**VAV2 (Vav guanine nucleotide exchange factor 2), Chlorocebus sabaeus**

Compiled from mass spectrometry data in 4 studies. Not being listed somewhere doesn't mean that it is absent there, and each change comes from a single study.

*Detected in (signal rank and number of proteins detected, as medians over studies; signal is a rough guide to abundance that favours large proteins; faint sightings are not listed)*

- COS-7 cells | rank 3200 of 7900 (1 study)
- Vero E6 cells (Chlorocebus sabaeus with Severe acute respiratory syndrome coronavirus 2) | rank 2600 of 4400 (3 studies, 2200 to 4000)
- Vero E6 cells | rank 3400 of 5100 (2 studies, 2400 to 4300)